**Proteins in whole-cell extracts of cultured Bifidobacterium longum (rows 1–320 of 641)**

Bifidobacterium longum is an anaerobic gut bacterium that is widely used as a probiotic in dairy products. This study asked whether heating during milk preparation changes the immune-stimulating activity of bifidobacteria and their proteins. As a reference, it catalogued the proteins in whole-cell extracts of the cultured bacteria.

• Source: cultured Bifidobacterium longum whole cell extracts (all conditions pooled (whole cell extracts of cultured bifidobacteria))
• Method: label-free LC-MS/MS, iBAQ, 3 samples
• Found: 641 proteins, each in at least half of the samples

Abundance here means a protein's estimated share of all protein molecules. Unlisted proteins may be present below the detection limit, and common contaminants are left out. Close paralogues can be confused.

transaldolase (Bif2_06050): 11%; 50S ribosomal protein L7/L12 (Bif2_09250): 4.7%; Nitroreductase (Bif2_10055): 4.6%; type I glyceraldehyde-3-phosphate dehydrogenase (Bif2_06780): 4.6%; Polyhydroxyalkanoate synthesis regulator phasin (Bif2_01055): 2.8%; 50S ribosomal protein L29 (Bif2_09040): 2%; glucose-6-phosphate isomerase (Bif2_01925): 2%; ABC-type metal ion transport system, periplasmic component/surface antigen (Bif2_03775): 1.8%; DNA-binding ferritin-like protein (oxidative damage protectant) (Bif2_00165): 1.8%; phosphoketolase (Bif2_03760): 1.7%; ABC-type oligopeptide transport system, periplasmic component (Bif2_06665): 1.5%; Xaa-Pro aminopeptidase (Bif2_06845): 1.5%; co-chaperone GroES (Bif2_09205): 1.5%.
UDP-glucose 4-epimerase GalE (Bif2_08765): 1.4%; Transcription elongation factor, GreA/GreB family (Bif2_03445): 1.4%; alkyl hydroperoxide reductase subunit C (Bif2_00180): 1.3%; 50S ribosomal protein L24 (Bif2_09025): 1.3%; O-acetylhomoserine/O-acetylserine sulfhydrylase, pyridoxal phosphate-dependent (Bif2_03910): 1.2%; ABC-type amino acid transport/signal transduction system, periplasmic component/domain (Bif2_02870): 1.2%; Flavin-nucleotide-binding protein (Bif2_06350): 1.1%; chaperonin GroEL (Bif2_07875): 1.1%; Sugar ABC transporter ATP-binding protein (Bif2_10275): 1%; hypoxanthine phosphoribosyltransferase (Bif2_08540): 0.95%; choloylglycine hydrolase (Bif2_04630): 0.94%; Galactose mutarotase or related enzyme (Bif2_06795): 0.88%; 50S ribosomal protein L31 (Bif2_08375): 0.86%.
2-succinyl-6-hydroxy-2,4-cyclohexadiene-1-carboxylate synthase MenH and related esterases, alpha/beta hydrolase fold (Bif2_02320): 0.84%; Phosphoglycerate kinase (Bif2_06095): 0.83%; 50S ribosomal protein L30 (Bif2_08990): 0.82%; F0F1 ATP synthase subunit epsilon (Bif2_01500): 0.8%; SHSP domain-containing protein (Bif2_00395): 0.79%; ribose-5-phosphate isomerase RpiA (Bif2_08865): 0.74%; 30S ribosomal protein S6 (Bif2_01115): 0.71%; Anthranilate phosphoribosyltransferase, glycosyltransferase domain (Bif2_06490): 0.71%; ABC transporter substrate-binding protein (Bif2_02625): 0.68%; Aminopeptidase C (Bif2_01685): 0.68%; Putative NADPH-quinone reductase (modulator of drug activity B) (Bif2_08185): 0.67%; phosphoglucomutase (alpha-D-glucose-1,6-bisphosphate-dependent) (Bif2_08835): 0.67%; F0F1 ATP synthase subunit B (Bif2_01475): 0.65%.
50S ribosomal protein L10 (Bif2_09255): 0.65%; molecular chaperone DnaK (Bif2_00640): 0.64%; 50S ribosomal protein L25/general stress protein Ctc (Bif2_04360): 0.63%; Formate--tetrahydrofolate ligase (Bif2_00830): 0.61%; ribosome recycling factor (Bif2_06220): 0.58%; translation elongation factor Ts (Bif2_06230): 0.56%; Inorganic pyrophosphatase (Bif2_01260): 0.52%; transketolase (Bif2_06045): 0.51%; Pyridoxal reductase PdxI or related oxidoreductase, aldo/keto reductase family (Bif2_01750): 0.5%; Ribosome-associated translation inhibitor RaiA (Bif2_06505): 0.48%; NUDIX hydrolase (Bif2_06850): 0.46%; ABC-type amino acid transport/signal transduction system, periplasmic component/domain (Bif2_07455): 0.46%; bifunctional glutamate N-acetyltransferase/amino-acid acetyltransferase ArgJ (Bif2_03205): 0.41%.
50S ribosomal protein L5 (Bif2_09020): 0.39%; phosphopyruvate hydratase (Bif2_03405): 0.39%; galactose-1-phosphate uridylyltransferase (Bif2_02380): 0.37%; 50S ribosomal protein L33 (Bif2_09180): 0.37%; oligoribonuclease (Bif2_08315): 0.37%; F0F1 ATP synthase subunit alpha (Bif2_01485): 0.37%; elongation factor P (Bif2_07515): 0.36%; 30S ribosomal protein S16 (Bif2_01775): 0.36%; 30S ribosomal protein S13 (Bif2_08960): 0.35%; 50S ribosomal protein L6 (Bif2_09005): 0.34%; 30S ribosomal protein S5 (Bif2_08995): 0.34%; Nucleotide-binding universal stress protein, UspA family (Bif2_08660): 0.33%; methionine adenosyltransferase (Bif2_08020): 0.32%.
FKBP-type peptidyl-prolyl cis-trans isomerase (Bif2_03440): 0.31%; Xanthine/guanine/uracil/vitamin C permease GhxP/GhxQ, nucleobase:cation symporter 2 ( NCS2) family (Bif2_09265): 0.31%; MFS transporter (Bif2_00190): 0.3%; ABC-type amino acid transport/signal transduction system, periplasmic component/domain (Bif2_02555): 0.3%; Ammonia channel protein AmtB (Bif2_01020): 0.3%; pyruvate kinase (Bif2_03580): 0.29%; ABC-type polar amino acid transport system, ATPase component (Bif2_07460): 0.27%; F0F1 ATP synthase subunit beta (Bif2_01495): 0.27%; 30S ribosomal protein S9 (Bif2_09110): 0.27%; 50S ribosomal protein L4 (Bif2_09075): 0.27%; DUF3039 domain-containing protein (Bif2_01855): 0.26%; 30S ribosomal protein S10 (Bif2_09085): 0.25%; 30S ribosomal protein S8 (Bif2_09010): 0.25%.
NADP-dependent 3-hydroxy acid dehydrogenase YdfG (Bif2_06175): 0.24%; branched-chain amino acid aminotransferase (Bif2_04365): 0.24%; ABC-type amino acid transport/signal transduction system, periplasmic component/domain (Bif2_02560): 0.24%; 50S ribosomal protein L15 (Bif2_08985): 0.23%; Acetate kinase (Bif2_03655): 0.23%; 5-methyltetrahydropteroyltriglutamate--homocysteine S-methyltransferase (Bif2_04620): 0.22%; 30S ribosomal protein S17 (Bif2_09035): 0.22%; ABC-type glycerol-3-phosphate transport system, periplasmic component (Bif2_10040): 0.22%; F0F1 ATP synthase subunit delta (Bif2_01480): 0.22%; elongation factor Tu (Bif2_02985): 0.21%; 50S ribosomal protein L18 (Bif2_09000): 0.21%; Cell division protein (Bif2_01680): 0.21%; 50S ribosomal protein L21 (Bif2_09455): 0.2%.
4-oxalocrotonate tautomerase (Bif2_00835): 0.2%; NADP-specific glutamate dehydrogenase (Bif2_00050): 0.2%; 50S ribosomal protein L9 (Bif2_01130): 0.2%; pyridoxal 5-phosphate synthase glutaminase subunit PdxT (Bif2_02735): 0.19%; Galactose mutarotase or related enzyme (Bif2_06800): 0.19%; Uncharacterized OsmC-related protein (Bif2_08655): 0.19%; Aspartate/methionine/tyrosine aminotransferase (Bif2_09435): 0.18%; TM1586-NiRdase domain-containing protein (Bif2_07625): 0.18%; ABC transporter, solute-binding protein (Bif2_06870): 0.17%; elongation factor G (Bif2_02980): 0.17%; ATP-binding protein (Bif2_07390): 0.17%; ABC-type oligopeptide transport system, periplasmic component (Bif2_04460): 0.16%; 30S ribosomal protein S11 (Bif2_08955): 0.16%.
50S ribosomal protein L27 (Bif2_09450): 0.16%; 50S ribosomal protein L14 (Bif2_09030): 0.16%; 50S ribosomal protein L17 (Bif2_08945): 0.15%; 50S ribosomal protein L13 (Bif2_09115): 0.15%; SBP-bac-5 domain-containing protein (Bif2_02640): 0.15%; Xanthine/uracil permease (Bif2_04050): 0.15%; phosphoglyceromutase (Bif2_08705): 0.14%; threonine synthase (Bif2_03350): 0.14%; L-lactate dehydrogenase (Bif2_07030): 0.14%; Serine/threonine-protein kinase PknE (Bif2_10340): 0.14%; Regulator of protease activity HflC, stomatin/prohibitin superfamily (Bif2_07420): 0.13%; trigger factor (Bif2_03825): 0.13%; 50S ribosomal protein L23 (Bif2_09070): 0.13%.
nickel import ATP-binding protein NikD (Bif2_06650): 0.13%; DNA-directed RNA polymerase subunit alpha (Bif2_08950): 0.13%; Phosphoglycolate phosphatase, HAD superfamily (Bif2_05560): 0.13%; putative metalloendopeptidase (Bif2_08280): 0.13%; S-ribosylhomocysteine lyase (Bif2_02685): 0.12%; NUDIX domain-containing protein (Bif2_03585): 0.12%; 50S ribosomal protein L35 (Bif2_06760): 0.12%; adenylate kinase (Bif2_08975): 0.12%; 30S ribosomal protein S1 (Bif2_03560): 0.12%; Glycerol uptake facilitator or related aquaporin (Major Intrinsic protein Family) (Bif2_05605): 0.12%; Autoinducer 2 import ATP-binding protein LsrA (Bif2_09780): 0.12%; DUF3073 domain-containing protein (Bif2_00285): 0.11%; 30S ribosomal protein S2 (Bif2_06235): 0.11%.
galactokinase (Bif2_02385): 0.11%; pyridoxal phosphate-dependent aminotransferase (Bif2_04700): 0.11%; DUF3566 domain-containing protein (Bif2_00040): 0.11%; aminopeptidase N (Bif2_02495): 0.11%; General stress protein 18 (Bif2_06205): 0.11%; ketol-acid reductoisomerase (Bif2_00585): 0.11%; Preprotein translocase YajC subunit (Bif2_05640): 0.11%; putative Na+-dependent transporter YfeH (Bif2_02960): 0.11%; 30S ribosomal protein S15 (Bif2_09275): 0.11%; Iron permease (Bif2_00920): 0.1%; Methionine import ATP-binding protein MetN (Bif2_03780): 0.1%; Type I restriction enzyme endonuclease subunit (Bif2_08030): 0.1%; type I glutamate--ammonia ligase (Bif2_03140): 0.1%.
50S ribosomal protein L19 (Bif2_02015): 0.099%; NAD/NADP transhydrogenase alpha subunit (Bif2_04340): 0.098%; Beta-phosphoglucomutase, HAD superfamily (Bif2_00680): 0.098%; phosphoribosyl-AMP cyclohydrolase (Bif2_06195): 0.096%; translation initiation factor IF-1 (Bif2_08970): 0.095%; ABC-type lipoprotein export system, ATPase component (Bif2_00945): 0.094%; Alkyl hydroperoxide reductase subunit AhpF (Bif2_00185): 0.094%; 50S ribosomal protein L1 (Bif2_09410): 0.088%; pyridoxal 5-phosphate synthase lyase subunit PdxS (Bif2_02730): 0.088%; DUF349 domain-containing protein (Bif2_07775): 0.087%; Sugar or nucleoside kinase, ribokinase family (Bif2_06900): 0.086%; DUF3710 domain-containing protein (Bif2_06640): 0.086%; Nicotinamidase-related amidase (Bif2_04125): 0.086%.
phosphoribosylaminoimidazolesuccinocarboxamide synthase (Bif2_02935): 0.085%; FHA domain-containing protein (Bif2_00355): 0.085%; phosphate ABC transporter substrate-binding protein PstS (Bif2_01720): 0.084%; Nitrogen regulatory protein PII (Bif2_01025): 0.083%; Forkhead associated (FHA) domain, binds pSer, pThr, pTyr (Bif2_00360): 0.083%; Cell wall synthesis protein Wag31 (Bif2_07225): 0.081%; Chaperedoxin CnoX, contains thioredoxin-like and TPR-like domains, YbbN/TrxSC family (Bif2_01525): 0.077%; ABC-type branched-chain amino acid transport system, periplasmic component (Bif2_08360): 0.077%; cell division protein FtsZ (Bif2_07240): 0.077%; ATP-dependent zinc metalloprotease FtsH (Bif2_08535): 0.076%; PASTA domain-containing protein (Bif2_02280): 0.074%; NADP-dependent phosphogluconate dehydrogenase (Bif2_00975): 0.074%; 6-phosphogluconolactonase/Glucosamine-6-phosphate isomerase/deaminase (Bif2_00980): 0.072%.
Dihydroorotate dehydrogenase B (NAD(+)), catalytic subunit (Bif2_09550): 0.072%; ABC-type glycerol-3-phosphate transport system, permease component (Bif2_10025): 0.071%; IMP dehydrogenase (Bif2_08320): 0.071%; Membrane protein insertase YidC (Bif2_10465): 0.071%; Fe-S cluster assembly ATPase SufC (Bif2_04270): 0.067%; 50S ribosomal protein L3 (Bif2_09080): 0.067%; nucleotide exchange factor GrpE (Bif2_00645): 0.066%; 30S ribosomal protein S7 (Bif2_02975): 0.065%; SPOR domain-containing protein (Bif2_03800): 0.064%; Na+/melibiose symporter or related transporter (Bif2_03635): 0.063%; Forkhead associated (FHA) domain, binds pSer, pThr, pTyr (Bif2_04970): 0.063%; Fe-S cluster assembly protein SufD (Bif2_04265): 0.062%; SUF system NifU family Fe-S cluster assembly protein (Bif2_04280): 0.062%.
Sugar-binding protein (Bif2_10220): 0.062%; Esterase (Bif2_00410): 0.061%; Leucine rich repeat variant (Bif2_09125): 0.06%; Amino acid ABC transporter substrate-binding protein (Bif2_00925): 0.059%; Aldo/keto reductase, related to diketogulonate reductase (Bif2_07110): 0.058%; ATP-dependent Clp protease proteolytic subunit 2 (Bif2_03840): 0.058%; putative dehydrogenase (Bif2_08230): 0.057%; Glucan phosphorylase (Bif2_00295): 0.056%; LytR-C domain-containing protein (Bif2_10365): 0.054%; type I methionyl aminopeptidase (Bif2_08270): 0.053%; FHA domain-containing protein (Bif2_02425): 0.053%; Peptidase (Bif2_00475): 0.052%; putative heavy metal-binding protein (Bif2_00445): 0.051%.
30S ribosomal protein S4 (Bif2_04185): 0.051%; YebC/PmpR family DNA-binding transcriptional regulator (Bif2_05660): 0.05%; Dihydrolipoamide dehydrogenase (E3) component of pyruvate/2-oxoglutarate dehydrogenase complex or glutathione oxidoreductase (Bif2_08850): 0.05%; Nucleotide-binding universal stress protein, UspA family (Bif2_07815): 0.049%; Two-component response regulator, AmiR/NasT family, consists of REC and RNA-binding antiterminator (ANTAR) domains (Bif2_03595): 0.049%; Lipoprotein (Bif2_03960): 0.049%; L-asparagine transporter or related permease (Bif2_10000): 0.047%; transcription antitermination factor NusB (Bif2_07510): 0.046%; NADPH-dependent glutamate synthase beta chain or related oxidoreductase (Bif2_00490): 0.046%; F0F1 ATP synthase subunit gamma (Bif2_01490): 0.045%; Lipoprotein (Bif2_06675): 0.045%; Cyclopropane fatty-acyl-phospholipid synthase and related methyltransferases (Bif2_08585): 0.044%; ATP-dependent chaperone ClpB (Bif2_09615): 0.044%.
Fe-S cluster assembly protein SufB (Bif2_04260): 0.044%; phosphate signaling complex protein PhoU (Bif2_08700): 0.043%; glutamate--tRNA ligase (Bif2_00875): 0.043%; UDP-glucose 4-epimerase GalE (Bif2_08610): 0.042%; histidinol-phosphate transaminase (Bif2_07090): 0.042%; Transcription antitermination factor NusA, contains S1 and KH domains (Bif2_08905): 0.042%; Asp-tRNA(Asn)/Glu-tRNA(Gln) amidotransferase subunit GatA (Bif2_01185): 0.042%; 30S ribosomal protein S19 (Bif2_09060): 0.041%; FMN and 5-amino-6-(5-phospho-D-ribitylamino)uracil phosphatase YigB, HAD superfamily (riboflavin biosynthesis) (Bif2_08000): 0.041%; FKBP-type peptidyl-prolyl cis-trans isomerase (Bif2_01510): 0.04%; imidazole glycerol phosphate synthase subunit HisH (Bif2_07075): 0.04%; ATP-dependent Clp protease, ATP-binding subunit ClpA (Bif2_07810): 0.04%; Phage shock protein PspC (stress-responsive transcriptional regulator) (Bif2_08750): 0.039%.
Dihydrouridine synthase (Bif2_07355): 0.039%; ABC-type polar amino acid transport system, ATPase component (Bif2_02860): 0.038%; glucose-6-phosphate dehydrogenase (Bif2_00990): 0.038%; ABC transporter permease (Bif2_02590): 0.038%; ABC-type lipoprotein export system, ATPase component (Bif2_02070): 0.038%; ATP-dependent Clp protease proteolytic subunit 1 (Bif2_03845): 0.037%; Glycerophosphodiester phosphodiesterase family protein (Bif2_09605): 0.036%; ABC-type polar amino acid transport system, ATPase component (Bif2_07755): 0.035%; MalE-type ABC sugar transport system periplasmic component (Bif2_09830): 0.035%; 50S ribosomal protein L28 (Bif2_01640): 0.035%; 50S ribosomal protein L20 (Bif2_06755): 0.035%; DNA binding protein (Bif2_06530): 0.034%; Phosphoglycerol transferase MdoB/OpgB, AlkP superfamily (Bif2_02835): 0.034%.
Aluminum resistance protein (Bif2_09200): 0.034%; Peptidyl-prolyl cis-trans isomerase (Bif2_06365): 0.033%; permease-like cell division protein FtsX (Bif2_02540): 0.033%; succinyldiaminopimelate transaminase (Bif2_09160): 0.032%; 2-isopropylmalate synthase (Bif2_00785): 0.032%; ABC-type amino acid transport/signal transduction system, periplasmic component/domain (Bif2_07750): 0.032%; Sugar kinase of the NBD/HSP70 family, may contain an N-terminal HTH domain (Bif2_08490): 0.032%; carbamoyl phosphate synthase small subunit (Bif2_07505): 0.031%; phenylalanine--tRNA ligase subunit alpha (Bif2_03185): 0.031%; ABC-type transport system involved in lipoprotein release, permease component LolC (Bif2_00935): 0.03%; nicotinate phosphoribosyltransferase (Bif2_01875): 0.029%; DUF222 domain-containing protein (Bif2_04500): 0.029%; RNA polymerase-binding protein RbpA (Bif2_05565): 0.029%.
50S ribosomal protein L16 (Bif2_09045): 0.029%; Exopolyphosphatase/pppGpp-phosphohydrolase (Bif2_03420): 0.029%; Cell division protein SepF (Bif2_07235): 0.029%; Magnesium-transporting ATPase (P-type) (Bif2_10225): 0.029%; Uncharacterized membrane protein, UPF0182 family (Bif2_03380): 0.028%; DNA and RNA helicase-like protein (Bif2_09235): 0.028%; Long-chain acyl-CoA synthetase (AMP-forming) (Bif2_08190): 0.028%; 50S ribosomal protein L22 (Bif2_09055): 0.027%, seen in 2 of 3; ABC transporter permease (Bif2_06360): 0.026%; transcription termination/antitermination protein NusG (Bif2_09420): 0.026%; putative RNA-binding protein Jag (SpoIIIJ-associated), conains KH and R3H domains (Bif2_10460): 0.026%; 2,5-diketo-D-gluconic acid reductase A (Bif2_02120): 0.025%; polyribonucleotide nucleotidyltransferase (Bif2_09270): 0.024%.
ABC-type nitrate/sulfonate/bicarbonate transport system, periplasmic component (Bif2_07320): 0.024%; Homoserine dehydrogenase (Bif2_09505): 0.023%; Response regulator (Bif2_03925): 0.023%; aspartate carbamoyltransferase (Bif2_04640): 0.023%; Acetyltransf-6 domain-containing protein (Bif2_06825): 0.022%; Enamine deaminase RidA, house cleaning of reactive enamine intermediates, YjgF/YER057c/UK114 family (Bif2_01540): 0.022%; 23S rRNA (adenine(2503)-C(2))-methyltransferase RlmN (Bif2_06210): 0.022%, seen in 2 of 3; Nucleoside-diphosphate-sugar epimerase family protein (Bif2_09665): 0.022%; C69 family dipeptidase (Bif2_00825): 0.021%; FtrD-like domain-containing protein (Bif2_00930): 0.021%; Glycoside hydrolase family 127 protein (Bif2_09895): 0.021%; ATP-binding protein ABC transporter system for polysaccharides (Bif2_09710): 0.021%; 1-deoxy-D-xylulose-5-phosphate reductoisomerase (Bif2_07350): 0.021%.
Dihydroorotase or related cyclic amidohydrolase (Bif2_04650): 0.021%; succinate--CoA ligase subunit alpha (Bif2_05625): 0.021%; Solute-binding protein of the ABC-type sugar transport system (Bif2_02620): 0.021%; dTDP-glucose 4,6-dehydratase (Bif2_09720): 0.02%; Sortase (surface protein transpeptidase) (Bif2_00320): 0.02%; AAA family ATPase (Bif2_10450): 0.02%; preprotein translocase subunit SecY (Bif2_08980): 0.02%; UMP kinase (Bif2_06225): 0.02%; FtsX domain-containing protein (Bif2_09775): 0.02%; glucosamine-6-phosphate deaminase (Bif2_06880): 0.019%; Chaperone protein DnaJ (Bif2_06035): 0.019%; serine--tRNA ligase (Bif2_08810): 0.019%; Aminotransferase (Bif2_08225): 0.019%.
aspartate--tRNA ligase (Bif2_07765): 0.019%; Minor tail protein (Bif2_00855): 0.019%; translational GTPase TypA (Bif2_06695): 0.019%; Asp-tRNA(Asn)/Glu-tRNA(Gln) amidotransferase subunit GatB (Bif2_01190): 0.019%; preprotein translocase subunit SecA (Bif2_06500): 0.018%; Lipid II:glycine glycyltransferase (Peptidoglycan interpeptide bridge formation enzyme) (Bif2_01900): 0.018%; DUF4125 domain-containing protein (Bif2_08735): 0.018%; LPG-synthase-C domain-containing protein (Bif2_00415): 0.018%; NAD(P) transhydrogenase subunit beta (Bif2_04350): 0.018%; NADPH-dependent 2,4-dienoyl-CoA reductase, sulfur reductase, or a related oxidoreductase (Bif2_09545): 0.018%; redox-regulated ATPase YchF (Bif2_03945): 0.017%; Selenocysteine lyase/Cysteine desulfurase (Bif2_04275): 0.017%; ABC-type polar amino acid transport system, ATPase component (Bif2_02570): 0.017%.
FHA domain-containing protein (Bif2_09245): 0.017%; Hemolysin-related protein, contains CBS domains, UPF0053 family (Bif2_00170): 0.017%; dihydroxy-acid dehydratase (Bif2_08010): 0.016%; nickel import ATP-binding protein NikD (Bif2_06855): 0.016%; phosphoribosylformylglycinamidine synthase (Bif2_02930): 0.016%; Cell division protein (Bif2_01845): 0.016%; Phosphoenolpyruvate carboxylase (Bif2_00255): 0.015%; ABC-type branched-chain amino acid transport system, ATPase component LivF (Bif2_08340): 0.015%; putative PurR-regulated permease PerM (Bif2_08570): 0.015%; valine--tRNA ligase (Bif2_01230): 0.015%; DUF4245 domain-containing protein (Bif2_08875): 0.015%; Aminopeptidase C (Bif2_09900): 0.015%; putative CDP-diglyceride synthetase/phosphatidate cytidylyltransferase (Bif2_06215): 0.015%.
peptide chain release factor 2 (Bif2_02530): 0.015%; 30S ribosomal protein S3 (Bif2_09050): 0.015%; lactaldehyde reductase (Bif2_08580): 0.014%; Dihydrofolate reductase (Bif2_08640): 0.014%; Histidinol dehydrogenase (Bif2_07095): 0.014%; threonine--tRNA ligase (Bif2_05670): 0.014%; cell division ATP-binding protein FtsE (Bif2_02535): 0.014%; Calcium-transporting ATPase 1 (Bif2_06620): 0.014%.

Transaldolase, transketolase, phosphoketolase and glyceraldehyde-3-phosphate dehydrogenase are among the most abundant proteins. These enzymes belong to the bifid shunt, the sugar-fermenting pathway typical of bifidobacteria. Ribosomal proteins, the GroEL/GroES and DnaK chaperones, and the bile salt hydrolase choloylglycine hydrolase also rank high. Values are molar shares of total protein, not absolute amounts.